16-HDoHE

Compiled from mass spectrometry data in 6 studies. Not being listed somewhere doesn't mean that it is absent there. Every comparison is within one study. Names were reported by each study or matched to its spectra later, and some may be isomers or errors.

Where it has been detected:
- blood plasma (Homo sapiens) — 2 studies
- liver (Homo sapiens) — 1 study
- heart (Mus musculus) — 1 study
- lung (Mus musculus) — 1 study
- colon (Mus musculus) — 1 study
- colon (Rattus norvegicus) — 1 study
- blood plasma (Rattus norvegicus) — 1 study

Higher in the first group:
- EPA-FFA vs control diet [blood plasma of male F344 Pirc rats]: 1.6x (n=7)
- low-dose TP-252 vs control diet [blood plasma of male F344 Pirc rats]: 2.7x (n=7)

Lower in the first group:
- naproxen vs control diet [tumor-adjacent normal colon of male F344 Pirc rats]: 2.4x (n=6)
- high-dose TP-252 plus naproxen vs control diet [tumor-adjacent normal colon of male F344 Pirc rats]: 2.3x (n=7)
- high-fat diet vs low-fat diet, in wild type [colon of female Pla2g10+/+ mice]: 4.1x (n=8)